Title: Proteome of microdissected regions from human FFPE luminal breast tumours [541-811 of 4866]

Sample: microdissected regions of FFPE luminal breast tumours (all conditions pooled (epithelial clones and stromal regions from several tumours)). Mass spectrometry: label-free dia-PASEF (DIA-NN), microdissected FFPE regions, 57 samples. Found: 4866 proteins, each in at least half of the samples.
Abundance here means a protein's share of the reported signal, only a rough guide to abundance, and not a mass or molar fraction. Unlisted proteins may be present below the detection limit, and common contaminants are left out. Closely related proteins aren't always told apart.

FAM120A Constitutive coactivator of PPAR-gamma-like protein 1 — 290 ppm
ECHS1 Enoyl-CoA hydratase, mitochondrial — 290 ppm
EML2 Echinoderm microtubule-associated protein-like 2 — 290 ppm
PRKDC DNA-dependent protein kinase catalytic subunit — 290 ppm
GOT2 Aspartate aminotransferase, mitochondrial — 290 ppm
TPSB2/TPSAB1 Tryptase beta-2 — 290 ppm
CTTN Src substrate cortactin — 290 ppm
RBM39 RNA-binding protein 39 — 290 ppm
MYH14 Myosin-14 — 290 ppm
SEPTIN7 Septin-7 — 290 ppm
ACY1 Aminoacylase-1 — 290 ppm
QDPR Dihydropteridine reductase — 290 ppm
SEC22B Vesicle-trafficking protein SEC22b — 290 ppm
CAPN2 Calpain-2 catalytic subunit — 290 ppm
NARS1 Asparagine--tRNA ligase, cytoplasmic — 280 ppm
RUVBL1 RuvB-like 1 — 280 ppm
DDAH1 N(G),N(G)-dimethylarginine dimethylaminohydrolase 1 — 280 ppm
GPX1 Glutathione peroxidase 1 — 280 ppm
ILKAP Integrin-linked kinase-associated serine/threonine phosphatase 2C — 280 ppm
PPL Periplakin — 280 ppm, found in 55 of 57
SNRNP70 U1 small nuclear ribonucleoprotein 70 kDa — 280 ppm
HSPA4 Heat shock 70 kDa protein 4 — 280 ppm
UQCRC1 Cytochrome b-c1 complex subunit 1, mitochondrial — 280 ppm
CCT2 T-complex protein 1 subunit beta — 280 ppm
GOT1 Aspartate aminotransferase, cytoplasmic — 270 ppm
MAT2A S-adenosylmethionine synthase isoform type-2 — 270 ppm
NAP1L4 Nucleosome assembly protein 1-like 4 — 270 ppm
DHX15 ATP-dependent RNA helicase DHX15 — 270 ppm
APEX1 DNA repair nuclease/redox regulator APEX1 — 270 ppm
ITGB1 Integrin beta-1 — 270 ppm
VDAC1 Non-selective voltage-gated ion channel VDAC1 — 270 ppm
PRDX4 Peroxiredoxin-4 — 270 ppm
PSMA5 Proteasome subunit alpha type-5 — 270 ppm
CPNE3 Copine-3 — 270 ppm
STOM Stomatin — 270 ppm
ISYNA1 Inositol-3-phosphate synthase 1 — 270 ppm
ATP5F1D ATP synthase F(1) complex subunit delta, mitochondrial — 260 ppm
SSR4 Translocon-associated protein subunit delta — 260 ppm
PSMB6 Proteasome subunit beta type-6 — 260 ppm
HYOU1 Hypoxia up-regulated protein 1 — 260 ppm
RBBP7 Histone-binding protein RBBP7 — 260 ppm
VPS35 Vacuolar protein sorting-associated protein 35 — 260 ppm
SF3B2 Splicing factor 3B subunit 2 — 260 ppm
ZNF207 BUB3-interacting and GLEBS motif-containing protein ZNF207 — 260 ppm
CPNE1 Copine-1 — 260 ppm
FTH1 Ferritin heavy chain — 260 ppm
EIF2S1 Eukaryotic translation initiation factor 2 subunit 1 — 260 ppm
ZYX Zyxin — 260 ppm
TSTD1 Thiosulfate:glutathione sulfurtransferase — 260 ppm
DNASE2 Deoxyribonuclease-2-alpha — 260 ppm
GAA Lysosomal alpha-glucosidase — 260 ppm
LYZ Lysozyme C — 260 ppm
CNPY2 Protein canopy homolog 2 — 260 ppm
AKR7A2 Aflatoxin B1 aldehyde reductase member 2 — 260 ppm
SEPTIN9 Septin-9 — 250 ppm
PCNA Proliferating cell nuclear antigen — 250 ppm
SRM Spermidine synthase — 250 ppm
COTL1 Coactosin-like protein — 250 ppm
ATIC Bifunctional purine biosynthesis protein ATIC — 250 ppm
CRYZ Quinone oxidoreductase — 250 ppm
RANBP1 Ran-specific GTPase-activating protein — 250 ppm
NDUFA2 NADH dehydrogenase [ubiquinone] 1 alpha subcomplex subunit 2 — 250 ppm
PRKAR2A cAMP-dependent protein kinase type II-alpha regulatory subunit — 250 ppm
COPA Coatomer subunit alpha — 250 ppm
PSPC1 Paraspeckle component 1 — 250 ppm
PSMD4 26S proteasome non-ATPase regulatory subunit 4 — 250 ppm
CNN3 Calponin-3 — 250 ppm
PSMA2 Proteasome subunit alpha type-2 — 250 ppm
APOD Apolipoprotein D — 250 ppm
PSME1 Proteasome activator complex subunit 1 — 250 ppm
PSMB1 Proteasome subunit beta type-1 — 250 ppm
UFL1 E3 UFM1-protein ligase 1 — 250 ppm
NDUFS3 NADH dehydrogenase [ubiquinone] iron-sulfur protein 3, mitochondrial — 250 ppm
HDLBP Vigilin — 250 ppm
SEPTIN2 Septin-2 — 250 ppm
RO60 RNA-binding protein RO60 — 250 ppm
DCTN2 Dynactin subunit 2 — 250 ppm
KNG1 Kininogen-1 — 250 ppm
TSNAX Translin-associated protein X — 240 ppm
GSS Glutathione synthetase — 240 ppm
CKMT1A Creatine kinase U-type, mitochondrial — 240 ppm, found in 42 of 57
PSMD9 26S proteasome non-ATPase regulatory subunit 9 — 240 ppm
TARDBP TAR DNA-binding protein 43 — 240 ppm
ACAT1 Acetyl-CoA acetyltransferase, mitochondrial — 240 ppm
A2M Alpha-2-macroglobulin — 240 ppm
CD44 CD44 antigen — 240 ppm
RPLP0 Large ribosomal subunit protein uL10 — 240 ppm
ALDH6A1 Methylmalonate-semialdehyde/malonate-semialdehyde dehydrogenase [acylating], mitochondrial — 240 ppm
FBP1 Fructose-1,6-bisphosphatase 1 — 240 ppm
MYO1C Unconventional myosin-Ic — 240 ppm
NSFL1C NSFL1 cofactor p47 — 240 ppm
SDC1 Syndecan-1 — 240 ppm, found in 52 of 57
CALM1/CALM2/CALM3 Calmodulin-1 — 240 ppm
DLST Dihydrolipoyllysine-residue succinyltransferase component of 2-oxoglutarate dehydrogenase complex, mitochondrial — 240 ppm
CYRIB CYFIP-related Rac1 interactor B — 240 ppm
DSP Desmoplakin — 240 ppm
PSMA3 Proteasome subunit alpha type-3 — 240 ppm
SNX2 Sorting nexin-2 — 240 ppm
SERBP1 SERPINE1 mRNA-binding protein 1 — 240 ppm
LHPP Phospholysine phosphohistidine inorganic pyrophosphate phosphatase — 240 ppm
ASPN Asporin — 240 ppm, found in 55 of 57
NPEPPS Puromycin-sensitive aminopeptidase — 240 ppm
PLPBP Pyridoxal phosphate homeostasis protein — 230 ppm
STAT1 Signal transducer and activator of transcription 1-alpha/beta — 230 ppm
RAD23B UV excision repair protein RAD23 homolog B — 230 ppm
CORO1C Coronin-1C — 230 ppm
PSMC3 26S proteasome regulatory subunit 6A — 230 ppm
RNPEP Aminopeptidase B — 230 ppm
ALDH7A1 Alpha-aminoadipic semialdehyde dehydrogenase — 230 ppm
HLA-DRA HLA class II histocompatibility antigen, DR alpha chain — 230 ppm
TRA2B Transformer-2 protein homolog beta — 230 ppm
AP1B1 AP-1 complex subunit beta-1 — 230 ppm
SAMHD1 Deoxynucleoside triphosphate triphosphohydrolase SAMHD1 — 230 ppm
RUVBL2 RuvB-like 2 — 230 ppm
F13A1 Coagulation factor XIII A chain — 230 ppm
OLA1 Obg-like ATPase 1 — 230 ppm
UBQLN4 Ubiquilin-4 — 230 ppm
GC Vitamin D-binding protein — 230 ppm
SNRPE Small nuclear ribonucleoprotein E — 230 ppm
CAT Catalase — 230 ppm
ACP1 Low molecular weight phosphotyrosine protein phosphatase — 230 ppm
FBN1 Fibrillin-1 — 230 ppm
RPS24 Small ribosomal subunit protein eS24 — 230 ppm
EIF5 Eukaryotic translation initiation factor 5 — 230 ppm
LTA4H Leukotriene A-4 hydrolase — 230 ppm
CST3 Cystatin-C — 230 ppm
NASP Nuclear autoantigenic sperm protein — 230 ppm
G6PD Glucose-6-phosphate 1-dehydrogenase — 220 ppm
GRB2 Growth factor receptor-bound protein 2 — 220 ppm
SUN2 SUN domain-containing protein 2 — 220 ppm
ATP5F1C ATP synthase F(1) complex subunit gamma, mitochondrial — 220 ppm
PRAF2 PRA1 family protein 2 — 220 ppm
ETF1 Eukaryotic peptide chain release factor subunit 1 — 220 ppm
CSRP2 Cysteine and glycine-rich protein 2 — 220 ppm
IMMT MICOS complex subunit MIC60 — 220 ppm
C1QC Complement C1q subcomponent subunit C — 220 ppm
HSPA2 Heat shock-related 70 kDa protein 2 — 220 ppm
CDH1 Cadherin-1 — 220 ppm, found in 45 of 57
ANP32B Acidic leucine-rich nuclear phosphoprotein 32 family member B — 220 ppm
EIF3A Eukaryotic translation initiation factor 3 subunit A — 220 ppm
AAAS Aladin — 220 ppm, found in 47 of 57
PDLIM2 PDZ and LIM domain protein 2 — 220 ppm
NAMPT Nicotinamide phosphoribosyltransferase — 220 ppm
HLA-C HLA class I histocompatibility antigen, C alpha chain — 220 ppm, found in 56 of 57
HMGB3 High mobility group protein B3 — 220 ppm, found in 54 of 57
HNRNPA0 Heterogeneous nuclear ribonucleoprotein A0 — 220 ppm
APOE Apolipoprotein E — 220 ppm
ALDH2 Aldehyde dehydrogenase, mitochondrial — 220 ppm
RPS20 Small ribosomal subunit protein uS10 — 220 ppm
UBA3 NEDD8-activating enzyme E1 catalytic subunit — 220 ppm
SEC13 Protein SEC13 homolog — 220 ppm
EIF3I Eukaryotic translation initiation factor 3 subunit I — 210 ppm
GMPS GMP synthase [glutamine-hydrolyzing] — 210 ppm
COX4I1 Cytochrome c oxidase subunit 4 isoform 1, mitochondrial — 210 ppm
CYFIP1 Cytoplasmic FMR1-interacting protein 1 — 210 ppm
SOD3 Extracellular superoxide dismutase [Cu-Zn] — 210 ppm
CMPK1 UMP-CMP kinase — 210 ppm
DYNLRB1 Dynein light chain roadblock-type 1 — 210 ppm
COMP Cartilage oligomeric matrix protein — 210 ppm, found in 55 of 57
MAPRE1 Microtubule-associated protein RP/EB family member 1 — 210 ppm
DDX3X ATP-dependent RNA helicase DDX3X — 210 ppm
HMGN2 Non-histone chromosomal protein HMG-17 — 210 ppm, found in 56 of 57
IGHM Immunoglobulin heavy constant mu — 210 ppm
CRAT Carnitine O-acetyltransferase — 210 ppm
STOML2 Stomatin-like protein 2, mitochondrial — 210 ppm
CIRBP Cold-inducible RNA-binding protein — 210 ppm
VASP Vasodilator-stimulated phosphoprotein — 210 ppm
PDXDC1 Pyridoxal-dependent decarboxylase domain-containing protein 1 — 210 ppm
PHGDH D-3-phosphoglycerate dehydrogenase — 210 ppm, found in 55 of 57
AIP AH receptor-interacting protein — 210 ppm
FARSB Phenylalanine--tRNA ligase beta subunit — 210 ppm
HADH Hydroxyacyl-coenzyme A dehydrogenase, mitochondrial — 210 ppm
AGA N(4)-(beta-N-acetylglucosaminyl)-L-asparaginase — 210 ppm
ESD S-formylglutathione hydrolase — 210 ppm
ACTR1B Beta-centractin — 210 ppm
AAMDC Mth938 domain-containing protein — 210 ppm
SOD1 Superoxide dismutase [Cu-Zn] — 210 ppm
APEH Acylamino-acid-releasing enzyme — 210 ppm
CAST Calpastatin — 210 ppm
KHDRBS1 KH domain-containing, RNA-binding, signal transduction-associated protein 1 — 210 ppm
COL18A1 Collagen alpha-1(XVIII) chain — 210 ppm
AARS1 Alanine--tRNA ligase, cytoplasmic — 210 ppm
KANK2 KN motif and ankyrin repeat domain-containing protein 2 — 210 ppm
FBLN2 Fibulin-2 — 210 ppm, found in 56 of 57
UGP2 UTP--glucose-1-phosphate uridylyltransferase — 200 ppm
SLIRP SRA stem-loop-interacting RNA-binding protein, mitochondrial — 200 ppm
MYG1 MYG1 exonuclease — 200 ppm
COPB2 Coatomer subunit beta' — 200 ppm
THBS1 Thrombospondin-1 — 200 ppm
PML Protein PML — 200 ppm
ETHE1 Persulfide dioxygenase ETHE1, mitochondrial — 200 ppm
GNAI3 Guanine nucleotide-binding protein G(i) subunit alpha-3 — 200 ppm
CAND1 Cullin-associated NEDD8-dissociated protein 1 — 200 ppm
ATP5PB ATP synthase peripheral stalk subunit b, mitochondrial — 200 ppm
MYOF Myoferlin — 200 ppm
UTRN Utrophin — 200 ppm
SLC25A3 Solute carrier family 25 member 3 — 200 ppm
SEPTIN8 Septin-8 — 200 ppm
IGLV1-47 Immunoglobulin lambda variable 1-47 — 200 ppm
EIF3C Eukaryotic translation initiation factor 3 subunit C — 200 ppm
GSTM2 Glutathione S-transferase Mu 2 — 200 ppm
EHD4 EH domain-containing protein 4 — 200 ppm
ATP2A2 Sarcoplasmic/endoplasmic reticulum calcium ATPase 2 — 200 ppm
TNKS1BP1 182 kDa tankyrase-1-binding protein — 200 ppm
BLVRA Biliverdin reductase A — 200 ppm
DHRS7 Dehydrogenase/reductase SDR family member 7 — 200 ppm
THBS2 Thrombospondin-2 — 200 ppm, found in 41 of 57
TXNDC12 Thioredoxin domain-containing protein 12 — 200 ppm
CYB5R3 NADH-cytochrome b5 reductase 3 — 200 ppm
DPP3 Dipeptidyl peptidase 3 — 200 ppm
DARS1 Aspartate--tRNA ligase, cytoplasmic — 200 ppm
OLFML3 Olfactomedin-like protein 3 — 200 ppm
PEA15 Astrocytic phosphoprotein PEA-15 — 200 ppm
ANXA9 Annexin A9 — 200 ppm, found in 38 of 57
JUP Junction plakoglobin — 190 ppm
PGM2 Phosphopentomutase — 190 ppm
TMX1 Thioredoxin-related transmembrane protein 1 — 190 ppm
RAB14 Ras-related protein Rab-14 — 190 ppm
CYCS Cytochrome c — 190 ppm
VTN Vitronectin — 190 ppm
CTNND1 Catenin delta-1 — 190 ppm
CTNNA1 Catenin alpha-1 — 190 ppm
CHMP4B Charged multivesicular body protein 4b — 190 ppm
MZB1 Marginal zone B- and B1-cell-specific protein — 190 ppm, found in 48 of 57
WASF2 Actin-binding protein WASF2 — 190 ppm
SLK STE20-like serine/threonine-protein kinase — 190 ppm
UBFD1 Ubiquitin domain-containing protein UBFD1 — 190 ppm, found in 56 of 57
ADAR Double-stranded RNA-specific adenosine deaminase — 190 ppm
THY1 Thy-1 membrane glycoprotein — 190 ppm
PDHA1 Pyruvate dehydrogenase E1 component subunit alpha, somatic form, mitochondrial — 190 ppm
ABHD14B Putative protein-lysine deacylase ABHD14B — 190 ppm
TPD52L2 Tumor protein D54 — 190 ppm
ACTG2 Actin, gamma-enteric smooth muscle — 190 ppm
RAP1A Ras-related protein Rap-1A — 190 ppm
HNRNPUL2 Heterogeneous nuclear ribonucleoprotein U-like protein 2 — 190 ppm
PLP2 Proteolipid protein 2 — 190 ppm
TNPO1 Transportin-1 — 190 ppm
ATP6V1B2 V-type proton ATPase subunit B, brain isoform — 190 ppm
PSMC1 26S proteasome regulatory subunit 4 — 190 ppm
SNU13 NHP2-like protein 1 — 190 ppm
FAH Fumarylacetoacetase — 190 ppm
RPL10 Large ribosomal subunit protein uL16 — 190 ppm
GSR Glutathione reductase, mitochondrial — 190 ppm
VTA1 Vacuolar protein sorting-associated protein VTA1 homolog — 180 ppm
ARF5 ADP-ribosylation factor 5 — 180 ppm
RPL18A Large ribosomal subunit protein eL20 — 180 ppm
HNRNPUL1 Heterogeneous nuclear ribonucleoprotein U-like protein 1 — 180 ppm
ACLY ATP-citrate synthase — 180 ppm
CCT4 T-complex protein 1 subunit delta — 180 ppm
CAPRIN1 Caprin-1 — 180 ppm
SSBP1 Single-stranded DNA-binding protein, mitochondrial — 180 ppm
EWSR1 RNA-binding protein EWS — 180 ppm
ENO2 Gamma-enolase — 180 ppm
C1S Complement C1s subcomponent — 180 ppm
ETFA Electron transfer flavoprotein subunit alpha, mitochondrial — 180 ppm
VAPA Vesicle-associated membrane protein-associated protein A — 180 ppm
MTHFD1 C-1-tetrahydrofolate synthase, cytoplasmic — 180 ppm
PSMB4 Proteasome subunit beta type-4 — 180 ppm
ITIH2 Inter-alpha-trypsin inhibitor heavy chain H2 — 180 ppm
RBBP4 Histone-binding protein RBBP4 — 180 ppm
CHCHD3 MICOS complex subunit MIC19 — 180 ppm
RPL28 Large ribosomal subunit protein eL28 — 180 ppm
SNX5 Sorting nexin-5 — 180 ppm
PTPN6 Tyrosine-protein phosphatase non-receptor type 6 — 180 ppm
NUCB1 Nucleobindin-1 — 180 ppm
AGR3 Anterior gradient protein 3 — 180 ppm, found in 42 of 57
PSMC2 26S proteasome regulatory subunit 7 — 180 ppm
SMARCC2 SWI/SNF complex subunit SMARCC2 — 180 ppm
IMPA1 Inositol monophosphatase 1 — 180 ppm
NDUFS1 NADH-ubiquinone oxidoreductase 75 kDa subunit, mitochondrial — 180 ppm
SART3 Spliceosome associated factor 3, U4/U6 recycling protein — 180 ppm